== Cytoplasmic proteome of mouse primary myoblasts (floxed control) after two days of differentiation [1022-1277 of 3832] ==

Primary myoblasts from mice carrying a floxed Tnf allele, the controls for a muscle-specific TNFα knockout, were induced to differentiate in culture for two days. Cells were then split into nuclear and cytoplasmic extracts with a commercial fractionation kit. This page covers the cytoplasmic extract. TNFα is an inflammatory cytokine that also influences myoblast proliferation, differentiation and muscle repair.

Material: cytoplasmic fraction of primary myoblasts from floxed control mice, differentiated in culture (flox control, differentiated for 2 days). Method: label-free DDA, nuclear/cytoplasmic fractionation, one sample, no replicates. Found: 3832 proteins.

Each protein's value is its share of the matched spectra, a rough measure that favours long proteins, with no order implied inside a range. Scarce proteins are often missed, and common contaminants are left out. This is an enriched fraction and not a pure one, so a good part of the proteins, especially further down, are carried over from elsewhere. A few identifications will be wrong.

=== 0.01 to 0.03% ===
gene_name,protein,usual_location
Aak1,AP2-associated protein kinase 1,cell membrane and membrane
Acad8,"Isobutyryl-CoA dehydrogenase, mitochondrial",mitochondrion
Acap2,"Arf-GAP with coiled-coil, ANK repeat and PH domain-containing protein 2",endosome membrane and cell membrane
Acsf2,"Medium-chain acyl-CoA ligase ACSF2, mitochondrial",mitochondrion
Adh5,Alcohol dehydrogenase class-3,cytoplasm
Ago2,Protein argonaute-2,cytoplasm and p-body
Aimp2,Aminoacyl tRNA synthase complex-interacting multifunctional protein 2,cytoplasm and cytosol
Akt1,RAC-alpha serine/threonine-protein kinase,cytoplasm and nucleus
Aldh1l1,Cytosolic 10-formyltetrahydrofolate dehydrogenase,cytoplasm and cytosol
Alg2,"Alpha-1,3/1,6-mannosyltransferase ALG2",endoplasmic reticulum
Ampd2,AMP deaminase 2,
Anxa8,Annexin A8,
Aoc3,Amine oxidase [copper-containing] 3,cell membrane
Ap3m1,AP-3 complex subunit mu-1,Golgi and cytoplasmic vesicle membrane
Apex1,DNA repair nuclease/redox regulator APEX1,nucleus and nucleolus
App,Amyloid-beta precursor protein,cell membrane and membrane
Appl1,DCC-interacting protein 13-alpha,early endosome membrane and nucleus
Arfgap1,ADP-ribosylation factor GTPase-activating protein 1,cytoplasm and Golgi
Arfgap3,ADP-ribosylation factor GTPase-activating protein 3,cytoplasm and Golgi
Arl6ip5,PRA1 family protein 3,endoplasmic reticulum and cell membrane
Arl8a,ADP-ribosylation factor-like protein 8A,late endosome membrane and lysosome
Arpc1b,Actin-related protein 2/3 complex subunit 1B,cytoplasm and cytoskeleton
Ascc3,Activating signal cointegrator 1 complex subunit 3,nucleus and cytoplasm
Atg2b,Autophagy-related protein 2 homolog B,preautophagosomal structure membrane and lipid droplet
Atp5pf,"ATP synthase peripheral stalk subunit F6, mitochondrial",mitochondrion
Blvra,Biliverdin reductase A,cytoplasm and cytosol
Bpnt1,"3'(2'),5'-bisphosphate nucleotidase 1",
C1qbp,"Complement component 1 Q subcomponent-binding protein, mitochondrial",mitochondrion and nucleus
Cab39,Calcium-binding protein 39,cytoplasm
Capg,Macrophage-capping protein,nucleus and cytoplasm
Cask,Peripheral plasma membrane protein CASK,nucleus and cytoplasm
Casp8,Caspase-8,cytoplasm and nucleus
Ccdc22,Coiled-coil domain-containing protein 22,endosome and cytoplasm
Cd248,Endosialin,membrane
Cdc16,Cell division cycle protein 16 homolog,
Cdc37,Hsp90 co-chaperone Cdc37,cytoplasm
Cert1,Ceramide transfer protein,cytoplasm and Golgi
Clptm1,Putative lipid scramblase CLPTM1,membrane
Cnpy2,Protein canopy homolog 2,endoplasmic reticulum
Cog4,Conserved oligomeric Golgi complex subunit 4,cytoplasm and cytosol
Cog5,Conserved oligomeric Golgi complex subunit 5,cytoplasm and cytosol
Cog7,Conserved oligomeric Golgi complex subunit 7,Golgi
Comt,Catechol O-methyltransferase,cytoplasm and cell membrane
Copg2,Coatomer subunit gamma-2,cytoplasm and cytosol
Cops3,COP9 signalosome complex subunit 3,cytoplasm and nucleus
Coro1c,Coronin-1C,cell membrane and cell projection
Cpd,Carboxypeptidase D,cell membrane
Cpne1,Copine-1,nucleus and cytoplasm
Cpox,"Oxygen-dependent coproporphyrinogen-III oxidase, mitochondrial",mitochondrion
Crk,Adapter molecule crk,cytoplasm and cell membrane
Csk,Tyrosine-protein kinase CSK,cytoplasm and cell membrane
Csnk2a2,Casein kinase II subunit alpha',nucleus and cytoplasm
Cstb,Cystatin-B,cytoplasm
Cttn,Src substrate cortactin,cytoplasm and cytoskeleton
Cyb5r1,NADH-cytochrome b5 reductase 1,membrane
Cycs,"Cytochrome c, somatic",mitochondrion
Cyp1b1,Cytochrome P450 1B1,endoplasmic reticulum and microsome membrane
Dbn1,Drebrin,cytoplasm and cell projection
Dbnl,Drebrin-like protein,cytoplasm and cytoskeleton
Dcps,m7GpppX diphosphatase,cytoplasm and nucleus
Ddx39b,Spliceosome RNA helicase Ddx39b,nucleus and cytoplasm
Des,Desmin,cytoplasm and myofibril
Dhx29,ATP-dependent RNA helicase DHX29,cytoplasm
Dlg1,Disks large homolog 1,cell membrane and basolateral cell membrane
Dlst,"Dihydrolipoyllysine-residue succinyltransferase component of 2-oxoglutarate dehydrogenase complex, mitochondrial",mitochondrion and nucleus
Dnaja1,DnaJ homolog subfamily A member 1,membrane and cytoplasm
Dnajb11,DnaJ homolog subfamily B member 11,endoplasmic reticulum
Dnajc10,DnaJ homolog subfamily C member 10,endoplasmic reticulum
Dpp9,Dipeptidyl peptidase 9,cytoplasm and cytosol
Dst,Dystonin,cytoplasm and cytoskeleton
Ece1,Endothelin-converting enzyme 1,cell membrane
Eif2a,Eukaryotic translation initiation factor 2A,
Eif2b3,Translation initiation factor eIF2B subunit gamma,
Eif2b4,Translation initiation factor eIF2B subunit delta,cytoplasm and cytosol
Eif2b5,Translation initiation factor eIF2B subunit epsilon,cytoplasm and cytosol
Eif3j1,Eukaryotic translation initiation factor 3 subunit J-A,cytoplasm
Eif3m,Eukaryotic translation initiation factor 3 subunit M,cytoplasm
Eif4g3,Eukaryotic translation initiation factor 4 gamma 3,
Elp1,Elongator complex protein 1,cytoplasm and nucleus
Eml2,Echinoderm microtubule-associated protein-like 2,cytoplasm and cytoskeleton
Enpep,Glutamyl aminopeptidase,cell membrane
Eps15,Epidermal growth factor receptor substrate 15,cytoplasm and cell membrane
Fam114a2,Protein FAM114A2,
Fhip2a,FHF complex subunit HOOK interacting protein 2A,
Fkbp5,Peptidyl-prolyl cis-trans isomerase FKBP5,cytoplasm and nucleus
Flot2,Flotillin-2,cell membrane and membrane
Fxr1,RNA-binding protein FXR1,cytoplasm and cytoplasmic ribonucleoprotein granule
Gak,Cyclin-G-associated kinase,cytoplasm and perinuclear region
Gemin5,Gem-associated protein 5,nucleus and nucleoplasm
Glrx3,Glutaredoxin-3,cytoplasm and cytosol
Gmppa,Mannose-1-phosphate guanylyltransferase regulatory subunit alpha,cytoplasm
Gnb1,Guanine nucleotide-binding protein G(I)/G(S)/G(T) subunit beta-1,
Golga3,Golgin subfamily A member 3,cytoplasm and Golgi
Gripap1,GRIP1-associated protein 1,early endosome membrane and recycling endosome membrane
Hibadh,"3-hydroxyisobutyrate dehydrogenase, mitochondrial",mitochondrion
Hint1,Adenosine 5'-monophosphoramidase HINT1,cytoplasm and nucleus
Hk2,Hexokinase-2,mitochondrion and cytoplasm
Hmox2,Heme oxygenase 2,microsome membrane and endoplasmic reticulum
Hnrnpf,Heterogeneous nuclear ribonucleoprotein F,nucleus and nucleoplasm
Hnrnpul1,Heterogeneous nuclear ribonucleoprotein U-like protein 1,nucleus
Hsd17b11,Estradiol 17-beta-dehydrogenase 11,endoplasmic reticulum and lipid droplet
Ifit1,Antiviral innate immune response effector IFIT1,cytoplasm
Itgb3,Integrin beta-3,cell membrane and cell projection
Itsn1,Intersectin-1,endomembrane system and synapse
Kif13b,Kinesin family member 13B,
Kif2a,Kinesin-like protein KIF2A,cytoplasm and cytoskeleton
Klhl40,Kelch-like protein 40,cytoplasm and myofibril
Kpna4,Importin subunit alpha-3,cytoplasm and nucleus
Ldlr,Low-density lipoprotein receptor,cell membrane and membrane
Llgl1,Lethal(2) giant larvae protein homolog 1,early endosome membrane and Golgi
Man2b2,Epididymis-specific alpha-mannosidase,secreted
Man2c1,Alpha-mannosidase 2C1,cytoplasm
Map1s,Microtubule-associated protein 1S,nucleus and cytoplasm
Map7d1,MAP7 domain-containing protein 1,cytoplasm and cytoskeleton
Mat2a,S-adenosylmethionine synthase isoform type-2,
Mat2b,Methionine adenosyltransferase 2 subunit beta,
Mcam,Cell surface glycoprotein MUC18,membrane
Mcm4,DNA replication licensing factor MCM4,nucleus and chromosome
Mcm6,DNA replication licensing factor MCM6,nucleus and chromosome
Mcm7,DNA replication licensing factor MCM7,nucleus and chromosome
Mia2,Melanoma inhibitory activity protein 2,endoplasmic reticulum
Mmp14,Matrix metalloproteinase-14,cell membrane and melanosome
Mms19,MMS19 nucleotide excision repair protein homolog,nucleus and cytoplasm
Mogs,Mannosyl-oligosaccharide glucosidase,endoplasmic reticulum
Mon2,Protein MON2 homolog,early endosome membrane
Mov10,Putative helicase MOV-10,cytoplasm and p-body
Mpi,Mannose-6-phosphate isomerase,cytoplasm
Mprip,Myosin phosphatase Rho-interacting protein,cytoplasm and cytoskeleton
Mrps22,Small ribosomal subunit protein mS22,mitochondrion
Mtap,S-methyl-5'-thioadenosine phosphorylase,cytoplasm and nucleus
Mycbp2,E3 ubiquitin-protein ligase MYCBP2,nucleus and cell projection
Myg1,MYG1 exonuclease,nucleus and nucleoplasm
Myl1,"Myosin light chain 1/3, skeletal muscle isoform",
Myl11,Myosin regulatory light chain 11,
Myl4,Myosin light chain 4,
Mylk,"Myosin light chain kinase, smooth muscle",cytoplasm and cell projection
Myo1d,Unconventional myosin-Id,cytoplasm and perikaryon
Naa25,"N-alpha-acetyltransferase 25, NatB auxiliary subunit",cytoplasm
Nab2,NGFI-A-binding protein 2,nucleus
Nap1l4,Nucleosome assembly protein 1-like 4,nucleus and cytoplasm
Nceh1,Neutral cholesterol ester hydrolase 1,cell membrane and microsome
Nck1,SH2/SH3 adapter protein Nck1,cytoplasm and endoplasmic reticulum
Ncln,BOS complex subunit NCLN,endoplasmic reticulum
Ndufa10,"NADH dehydrogenase [ubiquinone] 1 alpha subcomplex subunit 10, mitochondrial",mitochondrion
Ndufs2,"NADH dehydrogenase [ubiquinone] iron-sulfur protein 2, mitochondrial",mitochondrion
Nfkb2,Nuclear factor NF-kappa-B p100 subunit,nucleus and cytoplasm
Nub1,NEDD8 ultimate buster 1,nucleus
Nucks1,Nuclear ubiquitous casein and cyclin-dependent kinase substrate 1,nucleus and chromosome
Nup93,Nuclear pore complex protein Nup93,nucleus and nuclear pore complex
Nutf2,Nuclear transport factor 2,cytoplasm and cytosol
Ogdhl,"2-oxoglutarate dehydrogenase-like, mitochondrial",
Ogfr,Opioid growth factor receptor,cytoplasm and nucleus
Osbpl11,Oxysterol-binding protein-related protein 11,late endosome membrane and Golgi
Osbpl8,Oxysterol-binding protein-related protein 8,endoplasmic reticulum and nucleus
Pafah1b2,Platelet-activating factor acetylhydrolase IB subunit alpha2,cytoplasm
Papss1,Bifunctional 3'-phosphoadenosine 5'-phosphosulfate synthase 1,
Pccb,"Propionyl-CoA carboxylase beta chain, mitochondrial",mitochondrion
Pdcl3,Phosducin-like protein 3,cytoplasm and perinuclear region
Pea15,Astrocytic phosphoprotein PEA-15,cytoplasm
Pepd,Xaa-Pro dipeptidase,
Pgm2,Phosphopentomutase,cytoplasm and cytosol
Pi4k2a,Phosphatidylinositol 4-kinase type 2-alpha,Golgi and membrane raft
Plcd1,"1-phosphatidylinositol 4,5-bisphosphate phosphodiesterase delta-1",
Plcg1,"1-phosphatidylinositol 4,5-bisphosphate phosphodiesterase gamma-1",cell projection and lamellipodium
Poldip2,Polymerase delta-interacting protein 2,mitochondrion and nucleus
Ppme1,Protein phosphatase methylesterase 1,
Ppp6c,Serine/threonine-protein phosphatase 6 catalytic subunit,mitochondrion and cytoplasm
Prrc1,Protein PRRC1,Golgi and cytoplasm
Prrc2a,Protein PRRC2A,cytoplasm and nucleus
Psma4,Proteasome subunit alpha type-4,cytoplasm and nucleus
Psmb2,Proteasome subunit beta type-2,cytoplasm and nucleus
Psmb6,Proteasome subunit beta type-6,cytoplasm and nucleus
Psmd14,26S proteasome non-ATPase regulatory subunit 14,
Psme3,Proteasome activator complex subunit 3,nucleus and cytoplasm
Psme4,Proteasome activator complex subunit 4,cytoplasm and cytosol
Ptges2,Prostaglandin E synthase 2,Golgi and nucleus
Ptgfrn,Prostaglandin F2 receptor negative regulator,endoplasmic reticulum and Golgi
Ptgr3,Prostaglandin reductase-3,peroxisome
Pygl,"Glycogen phosphorylase, liver form",cytoplasm and cytosol
Q3TV85,Ras-related protein Rab-34,
Rab10,Ras-related protein Rab-10,cytoplasmic vesicle membrane and Golgi
Rab21,Ras-related protein Rab-21,endoplasmic reticulum and Golgi
Rab5c,Ras-related protein Rab-5C,cell membrane and early endosome membrane
Rab6a,Ras-related protein Rab-6A,Golgi and cytoplasmic vesicle
Rabep1,Rab GTPase-binding effector protein 1,cytoplasm and early endosome
Ranbp1,Ran-specific GTPase-activating protein,
Ranbp3,Ran-binding protein 3,cytoplasm and nucleus
Rap1a,Ras-related protein Rap-1A,cell membrane and cell junction
Rasa3,Ras GTPase-activating protein 3,
Rbbp7,Histone-binding protein RBBP7,nucleus
Rcn2,Reticulocalbin-2,endoplasmic reticulum
Rdh11,Retinol dehydrogenase 11,endoplasmic reticulum
Ric8a,Chaperone Ric-8A,cytoplasm and cell cortex
Rpl10a,Large ribosomal subunit protein uL1,cytoplasm
Rpl13a,Large ribosomal subunit protein uL13,cytoplasm
Rpl15,Large ribosomal subunit protein eL15,cytoplasm
Rpl18,Large ribosomal subunit protein eL18,cytoplasm and cytosol
Rpl18a,Large ribosomal subunit protein eL20,cytoplasm
Rpl19,Large ribosomal subunit protein eL19,cytoplasm
Rpl30,Large ribosomal subunit protein eL30,cytoplasm
Rpl32,Large ribosomal subunit protein eL32,cytoplasm
Rpl36,Large ribosomal subunit protein eL36,cytoplasm and cytosol
Rps13,Small ribosomal subunit protein uS15,cytoplasm and nucleus
Rps19,Small ribosomal subunit protein eS19,cytoplasm and nucleus
Rps21,Small ribosomal subunit protein eS21,cytoplasm and cytosol
Rps5,Small ribosomal subunit protein uS7,cytoplasm and nucleus
Rrm1,Ribonucleoside-diphosphate reductase large subunit,cytoplasm
Rsu1,Ras suppressor protein 1,
S100a4,Protein S100-A4,secreted and nucleus
Sart3,"Spliceosome associated factor 3, U4/U6 recycling protein",nucleus and nucleoplasm
Sbds,Ribosome maturation protein SBDS,cytoplasm and nucleus
Scarb2,Lysosome membrane protein 2,lysosome
Scyl1,N-terminal kinase-like protein,cytoplasm and cytoskeleton
Sdf4,45 kDa calcium-binding protein,Golgi
Sec24a,Protein transport protein Sec24A,cytoplasmic vesicle and copii-coated vesicle membrane
Serpinb9,Leukocyte elastase inhibitor,
Snx12,Sorting nexin-12,membrane
Spart,Spartin,cytoplasm and midbody
Stau1,Double-stranded RNA-binding protein Staufen homolog 1,cytoplasm and rough endoplasmic reticulum
Stim1,Stromal interaction molecule 1,cell membrane and endoplasmic reticulum
Suclg2,"Succinate--CoA ligase [GDP-forming] subunit beta, mitochondrial",mitochondrion
Sugt1,Protein SGT1 homolog,cytoplasm and nucleus
Supt16h,FACT complex subunit SPT16,nucleus and chromosome
Syap1,Synapse-associated protein 1,cytoplasm and perinuclear region
Tbc1d2b,TBC1 domain family member 2B,early endosome
Tbc1d9b,TBC1 domain family member 9B,membrane
Tcea1,Transcription elongation factor A protein 1,nucleus
Tes,Testin,cytoplasm and cell junction
Tfg,TFG protein,
Tgfb1i1,Transforming growth factor beta-1-induced transcript 1 protein,cell junction and focal adhesion
Thumpd1,THUMP domain-containing protein 1,
Tmed2,Transmembrane emp24 domain-containing protein 2,cytoplasmic vesicle membrane and cytoplasmic vesicle
Tmed7,Transmembrane emp24 domain-containing protein 7,
Tmx1,Thioredoxin-related transmembrane protein 1,endoplasmic reticulum and mitochondrion
Tpm2,Tropomyosin beta chain,cytoplasm and cytoskeleton
Trio,Triple functional domain protein,cytoplasm and cell projection
Trip12,E3 ubiquitin-protein ligase TRIP12,nucleus and nucleoplasm
Tsfm,"Elongation factor Ts, mitochondrial",mitochondrion
Tuba1b,Tubulin alpha-1B chain,cytoplasm and cytoskeleton
Tubb4b,Tubulin beta-4B chain,cytoplasm and cytoskeleton
Uba3,NEDD8-activating enzyme E1 catalytic subunit,
Ube2n,Ubiquitin-conjugating enzyme E2 N,nucleus and cytoplasm
Ube2o,(E3-independent) E2 ubiquitin-conjugating enzyme UBE2O,cytoplasm and nucleus
Ube3c,Ubiquitin-protein ligase E3C,
Ubr1,E3 ubiquitin-protein ligase UBR1,cytoplasm and cytosol
Uchl1,Ubiquitin carboxyl-terminal hydrolase isozyme L1,cytoplasm and endoplasmic reticulum
Umps,Uridine 5'-monophosphate synthase,
Uqcrc2,"Cytochrome b-c1 complex subunit 2, mitochondrial",mitochondrion
Uqcrfs1,"Cytochrome b-c1 complex subunit Rieske, mitochondrial",mitochondrion
Usp4,Ubiquitin carboxyl-terminal hydrolase 4,cytoplasm and nucleus
Vcpip1,Deubiquitinating protein VCPIP1,nucleus and cytoplasm
Vps45,Vacuolar protein sorting-associated protein 45,Golgi and endosome membrane
Vps4b,Vacuolar protein sorting-associated protein 4B,late endosome membrane
Wdr6,tRNA (34-2'-O)-methyltransferase regulator WDR6,cytoplasm
Xirp1,Xin actin-binding repeat-containing protein 1,cell junction and adherens junction
Ywhag,14-3-3 protein gamma,cytoplasm and cytosol